# Clostridioides difficile Transcriptional regulator, beta-lactams repressor (CD630_23900) [Q181X6]

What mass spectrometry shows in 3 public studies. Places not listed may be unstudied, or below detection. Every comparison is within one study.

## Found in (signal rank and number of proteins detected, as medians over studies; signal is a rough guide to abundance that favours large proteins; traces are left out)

cultured cells (Clostridioides difficile with Agathobacter rectalis); #600 of 1700 (1 study)
cultured cells; #600 of 1600 (3 studies, 460 to 900)

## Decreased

co-culture with Agathobacter rectalis vs mono-culture [Clostridioides difficile 630 grown anaerobically in mGAM medium]: 1.5-fold (n=4)